SH3GL1 (Endophilin-A2), Homo sapiens (entries 1 to 239 of 956)

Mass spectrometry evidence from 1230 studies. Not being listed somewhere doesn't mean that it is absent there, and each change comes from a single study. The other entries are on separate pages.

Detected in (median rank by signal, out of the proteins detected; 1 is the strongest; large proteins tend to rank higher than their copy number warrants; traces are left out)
- luminal progenitor cells | no. 290 of 5800 (1 study)
- aortic smooth muscle cells | no. 280 of 5300 (1 study)
- CHME3 cells | no. 260 of 3800 (1 study)
- AC16 cells (Homo sapiens with Severe acute respiratory syndrome coronavirus 2) | no. 300 of 4400 (1 study)
- parietal cortex | no. 320 of 3700 (1 study)
- LNCaP AI cells | no. 430 of 6700 (1 study)
- Hep3B2.1-7 cells | no. 430 of 6600 (1 study)
- SNU-423 cells | no. 450 of 6600 (1 study)
- SNU-C5 cells | no. 500 of 8000 (1 study)
- LGG275 astrocytoma cells | no. 410 of 5300 (1 study)
- SNU-C5 cells (Homo sapiens with Escherichia coli) | no. 540 of 9100 (1 study)
- TIG-3 cells | no. 460 of 6700 (1 study)
- pericytes (Homo sapiens with Severe acute respiratory syndrome coronavirus 2) | no. 460 of 6500 (1 study)
- osteoblasts | no. 520 of 7100 (1 study)
- pericytes (Homo sapiens with Human immunodeficiency virus 1 with Severe acute respiratory syndrome coronavirus 2) | no. 510 of 6500 (1 study)
- dermal lymphatic endothelial cells | no. 430 of 4600 (1 study)
- cultured adipocytes | no. 530 of 6000 (1 study)
- GSC456 glioblastoma stem cells | no. 570 of 7000 (1 study)
- HK-2 cells (Homo sapiens with Severe acute respiratory syndrome coronavirus 2) | no. 450 of 4300 (1 study)
- MD55A3 cells | no. 610 of 7700 (1 study)
- cholangiocytes | no. 620 of 7500 (1 study)
- MCF7 and T47D cells | no. 620 of 7400 (1 study)
- BeWo b30 cells | no. 460 of 4000 (1 study)
- H1299 cells | no. 620 of 7300 (3 studies, 490 to 890)
- MRC-5 cells (Homo sapiens with Simian adenovirus Y25 with Severe acute respiratory syndrome coronavirus 2) | no. 560 of 5900 (1 study)
- mammary epithelial and breast cancer cell lines | no. 490 of 4300 (1 study)
- RD cells (Homo sapiens with Enterovirus A71) | no. 390 of 2600 (1 study)
- iPSC-derived astrocytes (Homo sapiens with JC polyomavirus) | no. 660 of 7600 (1 study)
- synovial fibroblasts | no. 490 of 4100 (2 studies, 360 to 630)
- occipital cortex | no. 480 of 3800 (1 study)
- temporal lobe | no. 480 of 3800 (1 study)
- embryoid bodies | no. 680 of 7200 (1 study)
- decidua | no. 350 of 1900 (1 study)
- bone marrow mesenchymal progenitor cells | no. 470 of 3500 (1 study)
- HaCaT cells (Homo sapiens with Human alphaherpesvirus 1) | no. 610 of 5800 (1 study)
- kidney tubular epithelial cells | no. 780 of 9200 (1 study)
- MNT-1 cells | no. 620 of 5800 (2 studies, 440 to 800)
- hippocampal graft (Homo sapiens with Mus musculus) | no. 720 of 7600 (1 study)
- hematopoietic stem cells | no. 490 of 3500 (1 study)
- brain microvascular endothelial cells | no. 580 of 4900 (5 studies, 510 to 630)
- cartilage chondrocytes | no. 470 of 3100 (1 study)
- aortic endothelial cells | no. 660 of 6100 (2 studies, 540 to 790)
- dermal microvascular endothelial cells | no. 700 of 6700 (2 studies, 360 to 1000)
- lung endothelial cells | no. 800 of 8500 (1 study)
- medulla oblongata | no. 470 of 2900 (1 study)
- tumor | no. 700 of 6200 (1 study)
- gingival fibroblasts (Homo sapiens with Human alphaherpesvirus 1) | no. 640 of 5200 (1 study)
- MRC-5 cells | no. 620 of 4700 (2 studies, 560 to 670)
- VL-17A cells | no. 710 of 6100 (1 study)
- A-498 cells | no. 780 of 7400 (1 study)
- BJ-5ta cells | no. 730 of 6400 (1 study)
- HGEK-16 gingival keratinocytes (Homo sapiens with Aggregatibacter aphrophilus) | no. 530 of 3300 (1 study)
- QBI-293 cells | no. 780 of 7000 (1 study)
- OECM-1 cells | no. 760 of 6700 (1 study)
- midbrain organoids | no. 620 of 4400 (2 studies, 350 to 890)
- kidney endothelial cells | no. 870 of 8500 (1 study)
- SK-N-SH cells (Homo sapiens with Severe acute respiratory syndrome coronavirus 2) | no. 650 of 4600 (1 study)
- Hs 578T cells | no. 730 of 5600 (2 studies, 530 to 920)
- HGEK-16 gingival keratinocytes (Homo sapiens with Aggregatibacter aphrophilus with Aggregatibacter actinomycetemcomitans) | no. 560 of 3300 (1 study)
- LM2 cells | no. 830 of 7400 (1 study)
- A2780 cells | no. 830 of 7300 (3 studies, 810 to 1900)
- HLE-B3 cells | no. 660 of 4600 (1 study)
- liver endothelial cells | no. 900 of 8400 (1 study)
- OKF6/TERT1 cells | no. 630 of 4100 (1 study)
- fibroblasts (Homo sapiens with Murine respirovirus) | no. 840 of 7300 (1 study)
- Ishikawa cells | no. 720 of 5400 (2 studies, 310 to 1100)
- endothelial colony forming cells | no. 900 of 8300 (1 study)
- 1321N1 cells | no. 1000 of 11000 (1 study)
- brain endothelial cells | no. 920 of 8500 (1 study)
- LX-2 cells | no. 850 of 7300 (2 studies, 310 to 1400)
- myoblasts | no. 520 of 2700 (2 studies, 460 to 580)
- Flp-In 293 cells | no. 880 of 7700 (1 study)
- myoblasts (Homo sapiens with Zika virus) | no. 580 of 3300 (1 study)
- HFFF-TERT fibroblasts | no. 840 of 6900 (2 studies, 720 to 950)
- EGI-1 cells | no. 770 of 5800 (1 study)
- HFFF-TERT fibroblasts (Homo sapiens with Vaccinia virus) | no. 850 of 6900 (2 studies, 720 to 990)
- frontal cortex | no. 630 of 3700 (5 studies, 100 to 1500)
- cardiac endothelial cells | no. 960 of 8400 (1 study)
- iPSC-derived dopaminergic neurons | no. 980 of 8800 (1 study)
- pancreatic stroma | no. 470 of 2000 (1 study)
- HEK293 Flp-In cells | no. 980 of 8400 (1 study)
- EBC-1 cells | no. 760 of 5000 (2 studies, 670 to 850)
- osteosarcoma cells | no. 910 of 7100 (1 study)
- prefrontal cortex | no. 780 of 5100 (2 studies, 770 to 790)
- AC16 cells | no. 880 of 6500 (2 studies, 760 to 1000)
- motor cortex | no. 600 of 3000 (1 study)
- platelets | no. 630 of 3300 (6 studies, 200 to 1300)
- pericytes | no. 890 of 6500 (1 study)
- SKOV3-IP1 cells | no. 880 of 6300 (1 study)
- DU145 cells | no. 870 of 6200 (2 studies, 790 to 940)
- MAST109 cells | no. 1000 of 8700 (1 study)
- choroid plexus organoids | no. 880 of 6300 (1 study)
- HCA2 fibroblasts | no. 500 of 2000 (1 study)
- HGEK-16 gingival keratinocytes | no. 620 of 3100 (1 study)
- dermal fibroblasts | no. 820 of 5300 (10 studies, middle half 680 to 1200)
- LPS141 cells | no. 920 of 6600 (1 study)
- urothelial cells (Homo sapiens with BK polyomavirus) | no. 980 of 7500 (1 study)
- KCNR cells | no. 1100 of 8700 (1 study)
- MFM223 and MDA-MB-231 cells | no. 950 of 6900 (1 study)
- meibomian gland carcinoma cells | no. 700 of 3800 (1 study)
- SiHa cells (Homo sapiens with Human papillomavirus type 16) | no. 710 of 3900 (1 study)
- adipose-derived stem cells | no. 630 of 3100 (1 study)
- SW1990 cells | no. 960 of 7000 (1 study)
- urothelial cells | no. 1000 of 7500 (1 study)
- HGEK-16 gingival keratinocytes (Homo sapiens with Aggregatibacter actinomycetemcomitans) | no. 660 of 3300 (1 study)
- SK-OV-3 cells | no. 760 of 4400 (4 studies, 550 to 980)
- blood outgrowth endothelial cells | no. 1100 of 8300 (1 study)
- iPSC-derived midbrain dopaminergic neurons | no. 950 of 6800 (2 studies, 950 to 960)
- astrocytes | no. 730 of 4000 (3 studies, 600 to 950)
- astrocytes (Homo sapiens with Severe acute respiratory syndrome coronavirus 2) | no. 870 of 5600 (1 study)
- NCI-H1568 cells | no. 990 of 7200 (1 study)
- HUVEC | no. 910 of 6000 (7 studies, 770 to 1700)
- oral squamous cell carcinoma | no. 800 of 4600 (1 study)
- esophageal epithelium | no. 590 of 2500 (1 study)
- SU-DIPGXIII cells | no. 600 of 2600 (1 study)
- Ewing sarcoma cells | no. 1000 of 7300 (1 study)
- OCI-Ly1 cells | no. 1100 of 7900 (1 study)
- 1BR3-hTERT cells | no. 1000 of 7400 (1 study)
- HFFF2 cells | no. 980 of 6700 (1 study)
- hTERT RPE-1 cells | no. 1000 of 7100 (3 studies, 920 to 1000)
- skin organoid epidermis | no. 1000 of 7100 (1 study)
- HAP1 cells | no. 1000 of 7100 (10 studies, middle half 930 to 1500)
- SUM159PT cells | no. 890 of 5600 (6 studies, 440 to 1300)
- iPSC-derived cortical neurons | no. 890 of 5500 (2 studies, 780 to 990)
- UT-7 cells | no. 920 of 5900 (1 study)
- umbilical vein endothelial cells | no. 780 of 4100 (6 studies, 580 to 1800)
- cancer-associated fibroblasts | no. 990 of 6700 (2 studies, 660 to 1300)
- giant cell tumor of bone cells | no. 1000 of 7000 (1 study)
- NCI-H23 cells | no. 900 of 5400 (2 studies, 420 to 1400)
- HEK293T cells (Homo sapiens with Human immunodeficiency virus 1) | no. 340 of 800 (1 study)
- pancreatic tumor | no. 1100 of 8200 (2 studies, 870 to 1400)
- perirhinal cortex | no. 860 of 4900 (1 study)
- cancer cell lines | no. 1000 of 6900 (2 studies, 840 to 1200)
- gingival crevicular fluid (Homo sapiens with microbial community) | no. 620 of 2500 (1 study)
- imBMEP-A cells | no. 740 of 3500 (1 study)
- SCC61 cells | no. 720 of 3300 (1 study)
- mesenchymal stem cells | no. 870 of 4800 (4 studies, 560 to 1600)
- articular chondrocytes | no. 1100 of 7200 (1 study)
- neuroblastoma cells | no. 610 of 2300 (2 studies, 440 to 770)
- SK-MEL-147 cells | no. 1100 of 8000 (1 study)
- bone marrow stromal stem cells | no. 780 of 3700 (1 study)
- bone marrow mesenchymal stem cells | no. 810 of 4000 (3 studies, 620 to 1100)
- HCT-15 cells | no. 990 of 5900 (2 studies, 620 to 1400)
- embryonic stem cells | no. 1100 of 7100 (6 studies, 730 to 1800)
- liver sinusoidal endothelial cells | no. 1100 of 6800 (1 study)
- Mast97 cells | no. 1200 of 8700 (1 study)
- metastatic pancreatic ductal adenocarcinoma tumor | no. 1100 of 7000 (1 study)
- coronary artery smooth muscle cells | no. 790 of 3600 (2 studies, 690 to 880)
- stratum corneum | no. 780 of 3500 (1 study)
- coronary artery endothelial cells | no. 820 of 3900 (4 studies, 600 to 920)
- esophagus | no. 770 of 3400 (5 studies, 480 to 1400)
- CA1 region of hippocampus | no. 970 of 5300 (1 study)
- bone marrow stromal cells | no. 700 of 2800 (2 studies, 640 to 770)
- SK-N-BE(2) cells | no. 1100 of 6600 (2 studies, 940 to 1200)
- Flp-In T-REx 293 cells | no. 1200 of 8300 (1 study)
- Panc 10.05 cells | no. 990 of 5500 (1 study)
- cerebral organoids | no. 1000 of 6100 (7 studies, 620 to 1700)
- SK-MEL-239 cells | no. 910 of 4700 (1 study)
- glioblastoma cells | no. 1100 of 6400 (5 studies, 870 to 2000)
- hTERT-BJ-5ta fibroblasts | no. 640 of 2300 (1 study)
- SEM cells | no. 1200 of 8100 (1 study)
- RC-K8 cells | no. 1200 of 7800 (1 study)
- low-grade serous ovarian carcinoma cell lines | no. 1000 of 5500 (1 study)
- differentiated neural progenitor cells | no. 1000 of 5900 (1 study)
- entorhinal cortex | no. 940 of 4800 (1 study)
- pancreatic neuroendocrine neoplasm | no. 1100 of 7000 (1 study)
- cultured breast cell line | no. 1100 of 6900 (1 study)
- EA.hy926 cells | no. 1200 of 7900 (2 studies, 1000 to 1400)
- WM239A cells | no. 1200 of 7200 (1 study)
- HMEC-1 cells | no. 790 of 3300 (1 study)
- iPSC-derived retinal pigment epithelium | no. 1200 of 7600 (1 study)
- H9 embryonic stem cells | no. 920 of 4600 (1 study)
- Huh7 xenograft tumor (Homo sapiens with Mus musculus) | no. 910 of 4400 (1 study)
- SQ20B cells | no. 780 of 3200 (1 study)
- HBEC3-KT cells | no. 940 of 4600 (1 study)
- intestinal organoid monolayers (Homo sapiens with microbial community) | no. 1100 of 6300 (1 study)
- LS1034 cells | no. 1200 of 7900 (1 study)
- NCI-H1975 cells | no. 1000 of 5500 (2 studies, 830 to 1200)
- astrocytes (Homo sapiens with Human immunodeficiency virus 1 with Severe acute respiratory syndrome coronavirus 2) | no. 1000 of 5600 (1 study)
- H441 cells | no. 1200 of 7600 (3 studies, 970 to 1900)
- PSN1 cells | no. 1300 of 8900 (1 study)
- COR-L24 cells | no. 1300 of 8500 (1 study)
- BEAS-2B cells | no. 1000 of 5100 (2 studies, 850 to 1200)
- glioma stem cells | no. 1200 of 7000 (3 studies, 890 to 1700)
- iPSC-derived myoblasts | no. 1100 of 5700 (1 study)
- bone marrow mesenchymal stromal cells | no. 980 of 4800 (2 studies, 730 to 1200)
- UM-UC-3 cells | no. 1000 of 5200 (1 study)
- HEK293T cells | no. 1000 of 5200 (45 studies, middle half 790 to 1400)
- liver spheroids | no. 1100 of 5900 (1 study)
- tear fluid | no. 790 of 3000 (5 studies, 540 to 1400)
- A375R cells | no. 1100 of 5600 (1 study)
- fibroblasts | no. 1100 of 5700 (6 studies, 830 to 1800)
- Merkel cell carcinoma xenograft tumor (Homo sapiens with Mus musculus) | no. 1500 of 11000 (1 study)
- SH-SY5Y cells | no. 1200 of 7100 (15 studies, middle half 1100 to 1800)
- Caco-2 cells (Homo sapiens with Severe acute respiratory syndrome coronavirus 2) | no. 1000 of 5100 (4 studies, 710 to 1800)
- cerebral cortex | no. 1100 of 5500 (5 studies, 750 to 1400)
- A375 cells | no. 1100 of 5800 (15 studies, middle half 860 to 1300)
- microglia | no. 1200 of 7200 (1 study)
- stem cell-derived cerebral organoids | no. 1100 of 5600 (1 study)
- brain organoids (Homo sapiens with Oropouche virus) | no. 1100 of 5200 (1 study)
- cerebellum | no. 870 of 3500 (4 studies, 290 to 2100)
- NT2-D1 cells | no. 1000 of 4800 (1 study)
- HaCaT cells | no. 1000 of 4900 (6 studies, 590 to 1800)
- MIA PaCa-2 cells | no. 1100 of 5200 (12 studies, middle half 900 to 1300)
- uterine fluid | no. 730 of 2400 (1 study)
- BT-549 cells | no. 1200 of 5900 (4 studies, 900 to 1400)
- hippocampus | no. 970 of 4100 (4 studies, 630 to 1200)
- SW480 and SW620 cells | no. 910 of 3700 (1 study)
- BLM cells | no. 1300 of 7700 (1 study)
- induced pluripotent stem cells | no. 1300 of 7000 (20 studies, middle half 1000 to 1800)
- KGN cells | no. 970 of 4100 (3 studies, 910 to 1100)
- RPE1 cells | no. 840 of 3000 (5 studies, 780 to 1200)
- U1 cells (Homo sapiens with Human immunodeficiency virus 1) | no. 1200 of 6400 (1 study)
- bronchial epithelial cells | no. 910 of 3600 (2 studies, 410 to 1400)
- colon organoids | no. 1300 of 7500 (1 study)
- skin fibroblasts | no. 970 of 4100 (9 studies, middle half 580 to 1000)
- RKO cells | no. 1100 of 5600 (8 studies, middle half 640 to 1200)
- stem cell-derived islets | no. 1000 of 4700 (1 study)
- BT-20 cells | no. 1200 of 6000 (2 studies, 1000 to 1300)
- GAMG cells | no. 1300 of 7000 (2 studies, 1200 to 1300)
- MDA-MB-231 cells | no. 1000 of 4600 (36 studies, middle half 800 to 1400)
- blood platelets | no. 780 of 2600 (4 studies, 750 to 1000)
- HEK293T cells (Homo sapiens with Human immunodeficiency virus 2) | no. 440 of 820 (1 study)
- ovarian clear cell carcinoma cells | no. 1200 of 6100 (1 study)
- thoracic aorta | no. 1300 of 6800 (1 study)
- ARPE-19 cells | no. 1300 of 6600 (2 studies, 1100 to 1400)
- DKFZ-BT40 cells | no. 1200 of 5600 (1 study)
- temporal cortex | no. 1100 of 5300 (1 study)
- iPSC-derived cardiomyocyte differentiation culture | no. 1000 of 4400 (1 study)
- induced neurons | no. 1200 of 5900 (5 studies, 19 to 3300)
- HEK293 cells | no. 1200 of 5700 (48 studies, middle half 990 to 1500)
- iPSC-derived endothelial cells | no. 1300 of 6700 (1 study)
- intestinal epithelial cell monolayers | no. 1200 of 5500 (1 study)
- T2 cells | no. 1100 of 4700 (1 study)
- pluripotent stem cells | no. 1200 of 5600 (1 study)
- kidney tubules | no. 1100 of 5000 (1 study)
- U937 cells | no. 1200 of 5400 (6 studies, 780 to 2000)
- SK-N-BE(2)-C cells | no. 1100 of 4700 (1 study)
- SaOS-2 cells | no. 1200 of 5400 (2 studies, 1100 to 1200)